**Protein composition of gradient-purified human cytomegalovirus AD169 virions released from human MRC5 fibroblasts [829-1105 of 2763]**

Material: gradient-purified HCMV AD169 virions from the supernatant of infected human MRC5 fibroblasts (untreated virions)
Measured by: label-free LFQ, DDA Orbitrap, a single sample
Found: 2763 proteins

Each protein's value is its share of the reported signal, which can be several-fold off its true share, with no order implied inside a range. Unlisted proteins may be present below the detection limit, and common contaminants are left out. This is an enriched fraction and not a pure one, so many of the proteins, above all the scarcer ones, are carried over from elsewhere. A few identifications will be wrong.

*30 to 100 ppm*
ABCE1 (ATP-binding cassette sub-family E member 1): known location: cytoplasm and mitochondrion; ABCF1 (ATP-binding cassette sub-family F member 1): known location: cytoplasm and nucleus; ACAA1 (3-ketoacyl-CoA thiolase, peroxisomal): known location: peroxisome; ACAA2 (3-ketoacyl-CoA thiolase, mitochondrial): known location: mitochondrion; ACOT7 (Cytosolic acyl coenzyme A thioester hydrolase): known location: cytoplasm and cytosol; ACOT9 (Acyl-coenzyme A thioesterase 9, mitochondrial): known location: mitochondrion; ACSF2 (Medium-chain acyl-CoA ligase ACSF2, mitochondrial): known location: mitochondrion; ACSL3 (Fatty acid CoA ligase Acsl3): known location: mitochondrion and peroxisome; ACSL4 (Long-chain-fatty-acid--CoA ligase 4): known location: mitochondrion and peroxisome; ACSS2 (Acetyl-coenzyme A synthetase, cytoplasmic): known location: cytoplasm and cytosol; ADGRE5 (Adhesion G protein-coupled receptor E5): known location: cell membrane and secreted; AGK (Acylglycerol kinase, mitochondrial): known location: mitochondrion; AKR7A2 (Aflatoxin B1 aldehyde reductase member 2): known location: mitochondrion and Golgi; ALDH18A1 (Delta-1-pyrroline-5-carboxylate synthase): known location: mitochondrion; ALDH1L2 (Mitochondrial 10-formyltetrahydrofolate dehydrogenase): known location: mitochondrion; ALG2 (Alpha-1,3/1,6-mannosyltransferase ALG2): known location: endoplasmic reticulum; ANO10 (Anoctamin-10): known location: cell membrane; ANO6 (Anoctamin-6): known location: cell membrane; AP1M1 (AP-1 complex subunit mu-1): known location: Golgi and cytoplasmic vesicle.
AP2S1 (AP-2 complex subunit sigma): known location: cell membrane and membrane; APEH (Acylamino-acid-releasing enzyme): known location: cytoplasm; APOE (Apolipoprotein E): known location: secreted and extracellular space; ARCN1 (Coatomer subunit delta): known location: cytoplasm and Golgi; ARHGAP17 (Rho GTPase-activating protein 17): known location: membrane and cytoplasm; ARMT1 (Damage-control phosphatase ARMT1); ATAD3A (ATPase family AAA domain-containing protein 3A): known location: mitochondrion; ATP5F1D (ATP synthase F(1) complex subunit delta, mitochondrial): known location: mitochondrion; ATP6V1D (V-type proton ATPase subunit D): known location: membrane and cytoplasmic vesicle; ATP6V1H (V-type proton ATPase subunit H): known location: cytoplasmic vesicle and clathrin-coated vesicle membrane; BANF1 (Barrier-to-autointegration factor): known location: nucleus and chromosome; BCAP31 (B-cell receptor-associated protein 31): known location: endoplasmic reticulum; BDH2 (Dehydrogenase/reductase SDR family member 6): known location: cytoplasm; BZW1 (eIF5-mimic protein 2); CALD1 (Caldesmon): known location: cytoplasm and cytoskeleton; CALHM5 (Calcium homeostasis modulator protein 5): known location: membrane; CAPG (Macrophage-capping protein): known location: nucleus and cytoplasm; CARS1 (Cysteine--tRNA ligase, cytoplasmic): known location: cytoplasm; CASK (Peripheral plasma membrane protein CASK): known location: nucleus and cytoplasm.
CCNY (Cyclin-Y): known location: cell membrane and nucleus; CD63 (CD63 antigen): known location: cell membrane and lysosome; CDH13 (Cadherin-13): known location: cell membrane and cytoplasm; CHP1 (Calcineurin B homologous protein 1): known location: nucleus and cytoplasm; CLTA (Clathrin light chain A): known location: cytoplasmic vesicle membrane and membrane; CNN3 (Calponin-3); CNOT1 (CCR4-NOT transcription complex subunit 1): known location: cytoplasm and p-body; COL6A2 (Collagen alpha-2(VI) chain): known location: secreted and extracellular space; COMMD3 (COMM domain-containing protein 3): known location: cytoplasm and nucleus; COMMD9 (COMM domain-containing protein 9): known location: nucleus and cytoplasmic vesicle; COPE (Coatomer subunit epsilon): known location: cytoplasm and Golgi; COPS2 (COP9 signalosome complex subunit 2): known location: cytoplasm and nucleus; COPS3 (COP9 signalosome complex subunit 3): known location: cytoplasm and nucleus; COPS6 (COP9 signalosome complex subunit 6): known location: nucleus and cytoplasm; COPS8 (COP9 signalosome complex subunit 8): known location: cytoplasm and nucleus; COTL1 (Coactosin-like protein): known location: cytoplasm and cytoskeleton; COX5B (Cytochrome c oxidase subunit 5B, mitochondrial): known location: mitochondrion; COX7A2 (Cytochrome c oxidase subunit 7A2, mitochondrial): known location: mitochondrion; CRK (Adapter molecule crk): known location: cytoplasm and cell membrane.
CRKL (Crk-like protein); CSE1L (Exportin-2): known location: cytoplasm and nucleus; CSRP1 (Cysteine and glycine-rich protein 1): known location: nucleus; CTNNB1 (Catenin beta-1): known location: cytoplasm and nucleus; CTNND1 (Catenin delta-1): known location: cell junction and adherens junction; DBNL (Drebrin-like protein): known location: cytoplasm and cytoskeleton; DCN (Decorin): known location: secreted and extracellular space; DCTN4 (Dynactin subunit 4): known location: cytoplasm and cytoskeleton; DDAH2 (Putative hydrolase DDAH2): known location: cytoplasm and mitochondrion; DDR2 (Discoidin domain-containing receptor 2): known location: cell membrane; DDX39B (Spliceosome RNA helicase DDX39B): known location: nucleus and cytoplasm; DHCR24 (Delta(24)-sterol reductase): known location: endoplasmic reticulum and Golgi; DHCR7 (7-dehydrocholesterol reductase): known location: endoplasmic reticulum; DHX15 (ATP-dependent RNA helicase DHX15): known location: nucleus and nucleolus; DLAT (Dihydrolipoyllysine-residue acetyltransferase component of pyruvate dehydrogenase complex, mitochondrial): known location: mitochondrion; DNAJB11 (DnaJ homolog subfamily B member 11): known location: endoplasmic reticulum; DNAJC3 (DnaJ homolog subfamily C member 3): known location: endoplasmic reticulum; DNM1L (Dynamin-1-like protein): known location: cytoplasm and cytosol; DNPEP (Aspartyl aminopeptidase): known location: cytoplasm.
DOCK7 (Dedicator of cytokinesis protein 7): known location: cell projection and axon; DPP3 (Dipeptidyl peptidase 3): known location: cytoplasm and cytosol; DTYMK (Thymidylate kinase); DYNC1LI1 (Cytoplasmic dynein 1 light intermediate chain 1): known location: cytoplasm and chromosome; DYNC1LI2 (Cytoplasmic dynein 1 light intermediate chain 2): known location: cytoplasm and cytoskeleton; ECE1 (Endothelin-converting enzyme 1): known location: cell membrane; ECH1 (Delta(3,5)-Delta(2,4)-dienoyl-CoA isomerase, mitochondrial): known location: mitochondrion and peroxisome; ECI2 (Enoyl-CoA delta isomerase 2): known location: mitochondrion and peroxisome; ECPAS (Proteasome adapter and scaffold protein ECM29): known location: endoplasmic reticulum and endosome; EHD4 (EH domain-containing protein 4): known location: early endosome membrane and recycling endosome membrane; EIF1 (Eukaryotic translation initiation factor 1): known location: cytoplasm; EIF2AK2 (Interferon-induced, double-stranded RNA-activated protein kinase): known location: cytoplasm and nucleus; EIF3H (Eukaryotic translation initiation factor 3 subunit H): known location: cytoplasm; EIF3I (Eukaryotic translation initiation factor 3 subunit I): known location: cytoplasm; EIF4A2 (Eukaryotic initiation factor 4A-II); EIF4G1 (Eukaryotic translation initiation factor 4 gamma 1): known location: cytoplasm and nucleus; EIF5 (Eukaryotic translation initiation factor 5): known location: cytoplasm; EIF5B (Eukaryotic translation initiation factor 5B): known location: cytoplasm; ENG (Endoglin): known location: cell membrane.
ENO2 (Gamma-enolase): known location: cytoplasm and cell membrane; ERLIN1 (Erlin-1): known location: endoplasmic reticulum; ETF1 (Eukaryotic peptide chain release factor subunit 1): known location: cytoplasm; EXOC1 (Exocyst complex component 1): known location: midbody and midbody ring; EXOC3 (Exocyst complex component 3): known location: cytoplasm and perinuclear region; EXOC5 (Exocyst complex component 5): known location: cytoplasm and midbody; EXOC7 (Exocyst complex component 7): known location: cytoplasm and cytosol; EXOC8 (Exocyst complex component 8): known location: cytoplasm and perinuclear region; FHL2 (Four and a half LIM domains protein 2): known location: cytoplasm and nucleus; FKBP1A (Peptidyl-prolyl cis-trans isomerase FKBP1A): known location: cytoplasm and cytosol; FKBP9 (Peptidyl-prolyl cis-trans isomerase FKBP9): known location: endoplasmic reticulum; FLII (Protein flightless-1 homolog): known location: nucleus and cytoplasm; GAS6 (Growth arrest-specific protein 6): known location: secreted; GBA1 (Lysosomal acid glucosylceramidase): known location: lysosome; GDI1 (Rab GDP dissociation inhibitor alpha): known location: cytoplasm and Golgi; GLG1 (Golgi apparatus protein 1): known location: Golgi and cytoplasm; GMFB (Glia maturation factor beta); GMPPA (Mannose-1-phosphate guanylyltransferase regulatory subunit alpha): known location: cytoplasm; GMPPB (Mannose-1-phosphate guanylyltransferase catalytic subunit beta): known location: cytoplasm.
GNPDA1 (Glucosamine-6-phosphate deaminase 1): known location: cytoplasm; GOT2 (Aspartate aminotransferase, mitochondrial): known location: mitochondrion and cell membrane; GSK3B (Glycogen synthase kinase-3 beta): known location: cytoplasm and nucleus; GSPT1 (Eukaryotic peptide chain release factor GTP-binding subunit ERF3A); H4C1 (Histone H4): known location: nucleus and chromosome; HACD3 (Very-long-chain (3R)-3-hydroxyacyl-CoA dehydratase 3): known location: endoplasmic reticulum; HADH (Hydroxyacyl-coenzyme A dehydrogenase, mitochondrial): known location: mitochondrion; HEBP1 (Heme-binding protein 1): known location: cytoplasm; HM13 (Signal peptide peptidase): known location: endoplasmic reticulum and membrane; HNRNPA1 (Heterogeneous nuclear ribonucleoprotein A1): known location: nucleus and cytoplasm; HNRNPA2B1 (Heterogeneous nuclear ribonucleoproteins A2/B1): known location: nucleus and nucleoplasm; HNRNPA3 (Heterogeneous nuclear ribonucleoprotein A3): known location: nucleus; HNRNPF (Heterogeneous nuclear ribonucleoprotein F): known location: nucleus and nucleoplasm; HNRNPL (Heterogeneous nuclear ribonucleoprotein L): known location: nucleus and nucleoplasm; HNRNPU (Heterogeneous nuclear ribonucleoprotein U): known location: nucleus and chromosome; HSPA2 (Heat shock-related 70 kDa protein 2): known location: cytoplasm and cytoskeleton; HSPB6 (Heat shock protein beta-6): known location: cytoplasm and nucleus; IARS2 (Isoleucine--tRNA ligase, mitochondrial): known location: mitochondrion; IFIT5 (Interferon-induced protein with tetratricopeptide repeats 5): known location: cell projection and ruffle membrane.
ILVBL (2-hydroxyacyl-CoA lyase 2): known location: endoplasmic reticulum; ITGA4 (Integrin alpha-4): known location: membrane; ITGB5 (Integrin beta-5): known location: cell membrane; KPNA3 (Importin subunit alpha-4): known location: cytoplasm and nucleus; LAMTOR5 (Ragulator complex protein LAMTOR5): known location: lysosome and cytoplasm; LANCL1 (Glutathione S-transferase LANCL1): known location: cytoplasm and cell membrane; LETM1 (Mitochondrial proton/calcium exchanger protein): known location: mitochondrion; LGALS3 (Galectin-3): known location: cytoplasm and nucleus; LMCD1 (LIM and cysteine-rich domains protein 1): known location: cytoplasm and nucleus; LRRC47 (Leucine-rich repeat-containing protein 47); LRRFIP2 (Leucine-rich repeat flightless-interacting protein 2); MBOAT7 (Membrane-bound acylglycerophosphatidylinositol O-acyltransferase MBOAT7): known location: endoplasmic reticulum; MCTS1 (Malignant T-cell-amplified sequence 1): known location: cytoplasm; MICAL1 ([F-actin]-monooxygenase MICAL1): known location: cytoplasm and cytoskeleton; MON2 (Protein MON2 homolog): known location: early endosome membrane; MTAP (S-methyl-5'-thioadenosine phosphorylase): known location: cytoplasm and nucleus; MTX2 (Metaxin-2): known location: mitochondrion; MVD (Diphosphomevalonate decarboxylase): known location: cytoplasm; MYH13 (Myosin-13): known location: cytoplasm and myofibril.
MYL9 (Myosin regulatory light polypeptide 9): known location: cytoplasm and cytoskeleton; MYO18A (Unconventional myosin-XVIIIa): known location: Golgi and cytoplasm; NANS (N-acetylneuraminate-9-phosphate synthase); NAP1L4 (Nucleosome assembly protein 1-like 4): known location: nucleus and cytoplasm; NDRG1 (Protein NDRG1): known location: cytoplasm and cytosol; NDUFA13 (NADH dehydrogenase [ubiquinone] 1 alpha subcomplex subunit 13): known location: mitochondrion and nucleus; NDUFS3 (NADH dehydrogenase [ubiquinone] iron-sulfur protein 3, mitochondrial): known location: mitochondrion; NDUFV1 (NADH dehydrogenase [ubiquinone] flavoprotein 1, mitochondrial): known location: mitochondrion; NEK7 (Serine/threonine-protein kinase Nek7): known location: nucleus and cytoplasm; NQO1 (NAD(P)H dehydrogenase [quinone] 1): known location: cytoplasm and cytosol; NRP1 (Neuropilin-1): known location: secreted and mitochondrion; NSDHL (Sterol-4-alpha-carboxylate 3-dehydrogenase, decarboxylating): known location: endoplasmic reticulum and lipid droplet; NXN (Nucleoredoxin): known location: cytoplasm and cytosol; OAT (Ornithine aminotransferase, mitochondrial): known location: mitochondrion; OCRL (Inositol polyphosphate 5-phosphatase OCRL): known location: cytoplasmic vesicle and phagosome membrane; OSTF1 (Osteoclast-stimulating factor 1): known location: cytoplasm; OXCT1 (Succinyl-CoA:3-ketoacid coenzyme A transferase 1, mitochondrial): known location: mitochondrion; OXSR1 (Serine/threonine-protein kinase OSR1): known location: cytoplasm; PAK2 (Serine/threonine-protein kinase PAK 2): known location: cytoplasm and nucleus.
PARP14 (Protein mono-ADP-ribosyltransferase PARP14): known location: nucleus and cytoplasm; PARVA (Alpha-parvin): known location: cell junction and focal adhesion; PCBP2 (Poly(rC)-binding protein 2): known location: nucleus and cytoplasm; PDHA1 (Pyruvate dehydrogenase E1 component subunit alpha, somatic form, mitochondrial): known location: mitochondrion; PFDN5 (Prefoldin subunit 5): known location: nucleus and cytoplasm; PGM2 (Phosphopentomutase): known location: cytoplasm and cytosol; PI4KA (Phosphatidylinositol 4-kinase alpha): known location: cytoplasm and cell membrane; PIN1 (Peptidyl-prolyl cis-trans isomerase NIMA-interacting 1): known location: nucleus and cytoplasm; PIP4K2A (Phosphatidylinositol 5-phosphate 4-kinase type-2 alpha): known location: cell membrane and nucleus; PITRM1 (Presequence protease, mitochondrial): known location: mitochondrion; PLCD3 (1-phosphatidylinositol 4,5-bisphosphate phosphodiesterase delta-3): known location: membrane and cytoplasm; PON2 (Serum paraoxonase/arylesterase 2): known location: membrane; PPP1CC (Serine/threonine-protein phosphatase PP1-gamma catalytic subunit): known location: cytoplasm and nucleus; PRCP (Lysosomal Pro-X carboxypeptidase): known location: lysosome; PREB (Guanine nucleotide-exchange factor SEC12): known location: endoplasmic reticulum and nucleus; PRKG1 (cGMP-dependent protein kinase 1): known location: cytoplasm; PRMT5 (Protein arginine N-methyltransferase 5): known location: cytoplasm and nucleus; PRPS1 (Ribose-phosphate pyrophosphokinase 1); PSMB5 (Proteasome subunit beta type-5): known location: cytoplasm and nucleus.
PSMD4 (26S proteasome non-ATPase regulatory subunit 4); PTGES2 (Prostaglandin E synthase 2): known location: Golgi and cytoplasm; PTRH2 (Peptidyl-tRNA hydrolase 2, mitochondrial): known location: mitochondrion; PXDN (Peroxidasin homolog): known location: secreted and extracellular space; RAB18 (Ras-related protein Rab-18): known location: endoplasmic reticulum and Golgi; RAB3B (Ras-related protein Rab-3B): known location: cell membrane and Golgi; RAB5A (Ras-related protein Rab-5A): known location: cell membrane and early endosome membrane; RAB9A (Ras-related protein Rab-9A): known location: cell membrane and endoplasmic reticulum; RANBP1 (Ran-specific GTPase-activating protein); RAP1A (Ras-related protein Rap-1A): known location: cell membrane and cytoplasm; RAP2B (Ras-related protein Rap-2b): known location: recycling endosome membrane; RAP2C (Ras-related protein Rap-2c): known location: cytoplasm and recycling endosome membrane; RFTN1 (Raftlin): known location: cell membrane and cytoplasm; RNF213 (E3 ubiquitin-protein ligase RNF213): known location: cytoplasm and cytosol; RPL19 (Large ribosomal subunit protein eL19): known location: cytoplasm; RPL26 (Large ribosomal subunit protein uL24): known location: cytoplasm; RPS15 (Small ribosomal subunit protein uS19): known location: cytoplasm; RPS15A (Small ribosomal subunit protein uS8): known location: cytoplasm and nucleus; RPS19 (Small ribosomal subunit protein eS19): known location: cytoplasm and nucleus.
RPS24 (Small ribosomal subunit protein eS24): known location: cytoplasm and nucleus; RPS25 (Small ribosomal subunit protein eS25): known location: cytoplasm; RPS27 (Small ribosomal subunit protein eS27): known location: cytoplasm and nucleus; RRAGC (Ras-related GTP-binding protein C): known location: cytoplasm and nucleus; S100A16 (Protein S100-A16): known location: nucleus and nucleolus; SACM1L (Phosphatidylinositol-3-phosphatase SAC1): known location: endoplasmic reticulum and Golgi; SBDS (Ribosome maturation protein SBDS): known location: cytoplasm and nucleus; SCCPDH (Saccharopine dehydrogenase-like oxidoreductase); SCFD1 (Sec1 family domain-containing protein 1): known location: cytoplasm and endoplasmic reticulum; SCP2 (Sterol carrier protein 2): known location: peroxisome and cytoplasm; SCRIB (Protein scribble homolog): known location: cell membrane and cell junction; SDCBP (Syntenin-1): known location: cell junction and focal adhesion; SEC24C (Protein transport protein Sec24C): known location: cytoplasmic vesicle and copii-coated vesicle membrane; SEC31A (Protein transport protein Sec31A): known location: cytoplasm and cytoplasmic vesicle; SEC61B (Protein transport protein Sec61 subunit beta): known location: endoplasmic reticulum; SEC63 (Translocation protein SEC63 homolog): known location: endoplasmic reticulum; SFPQ (Splicing factor, proline- and glutamine-rich): known location: nucleus and cytoplasm; SFXN3 (Sideroflexin-3): known location: mitochondrion; SKIC2 (Superkiller complex protein 2): known location: nucleus and cytoplasm.
SKIC3 (Superkiller complex protein 3): known location: cytoplasm and nucleus; SLC25A1 (Tricarboxylate transport protein, mitochondrial): known location: mitochondrion; SLC25A13 (Electrogenic aspartate/glutamate antiporter SLC25A13, mitochondrial): known location: mitochondrion; SLC25A24 (Mitochondrial adenyl nucleotide antiporter SLC25A24): known location: mitochondrion; SLC25A4 (ADP/ATP translocase 1): known location: mitochondrion and membrane; SMC3 (Structural maintenance of chromosomes protein 3): known location: nucleus and chromosome; SNTB2 (Beta-2-syntrophin): known location: membrane and cytoplasmic vesicle; SNX2 (Sorting nexin-2): known location: early endosome membrane and cell projection; SNX3 (Sorting nexin-3): known location: early endosome and cytoplasmic vesicle; SOD1 (Superoxide dismutase [Cu-Zn]): known location: cytoplasm and nucleus; SRI (Sorcin): known location: cytoplasm and sarcoplasmic reticulum membrane; SRPRB (Signal recognition particle receptor subunit beta): known location: endoplasmic reticulum; SSR1 (Translocon-associated protein subunit alpha): known location: endoplasmic reticulum; STAT3 (Signal transducer and activator of transcription 3): known location: cytoplasm and nucleus; STIP1 (Stress-induced-phosphoprotein 1): known location: cytoplasm and nucleus; STT3A (Dolichyl-diphosphooligosaccharide--protein glycosyltransferase subunit STT3A): known location: endoplasmic reticulum; SUCLG1 (Succinate--CoA ligase [ADP/GDP-forming] subunit alpha, mitochondrial): known location: mitochondrion; SUCLG2 (Succinate--CoA ligase [GDP-forming] subunit beta, mitochondrial): known location: mitochondrion; SYPL1 (Synaptophysin-like protein 1): known location: cytoplasmic vesicle membrane and melanosome.
TALDO1 (Transaldolase): known location: nucleus and cytoplasm; TARDBP (TAR DNA-binding protein 43): known location: nucleus and cytoplasm; TAX1BP3 (Tax1-binding protein 3): known location: cytoplasm and nucleus; TECR (Very-long-chain enoyl-CoA reductase): known location: endoplasmic reticulum; TFG (Protein TFG): known location: endoplasmic reticulum; TIMM44 (Mitochondrial import inner membrane translocase subunit TIM44): known location: mitochondrion; TMED7 (Transmembrane emp24 domain-containing protein 7): known location: endoplasmic reticulum and Golgi; TMOD3 (Tropomodulin-3): known location: cytoplasm and cytoskeleton; TMSB4X (Thymosin beta-4): known location: cytoplasm and cytoskeleton; TNPO3 (Transportin-3): known location: nucleus and cytoplasm; TPD52L2 (Tumor protein D54); TPT1 (Translationally-controlled tumor protein): known location: cytoplasm; TRIM25 (E3 ubiquitin/ISG15 ligase TRIM25): known location: cytoplasm and stress granule; TRIM26 (Tripartite motif-containing protein 26): known location: cytoplasm and nucleus; TSN (Translin): known location: cytoplasm and nucleus; TUBG1 (Tubulin gamma-1 chain): known location: cytoplasm and cytoskeleton; TWF2 (Twinfilin-2): known location: cytoplasm and cytoskeleton; UAP1L1 (UDP-N-acetylhexosamine pyrophosphorylase-like protein 1); UBA7 (Ubiquitin-like modifier-activating enzyme 7): known location: cytoplasm and nucleus.
UL116 (Uncharacterized protein UL116) from Human cytomegalovirus: known location: virion and host endoplasmic reticulum; UL84 (Protein UL84) from Human cytomegalovirus: known location: host nucleus and host cytoplasm; USO1 (General vesicular transport factor p115): known location: cytoplasm and cytosol; VPS45 (Vacuolar protein sorting-associated protein 45): known location: Golgi and endosome membrane; VPS53 (Vacuolar protein sorting-associated protein 53 homolog): known location: Golgi and endosome membrane; VTA1 (Vacuolar protein sorting-associated protein VTA1 homolog): known location: cytoplasm and endosome membrane; WASHC4 (WASH complex subunit 4): known location: early endosome; WDFY1 (WD repeat and FYVE domain-containing protein 1): known location: early endosome; XPNPEP1 (Xaa-Pro aminopeptidase 1): known location: cytoplasm and cytosol; XRCC6 (X-ray repair cross-complementing protein 6): known location: nucleus and chromosome; YKT6 (Synaptobrevin homolog YKT6): known location: cytoplasm and cytosol.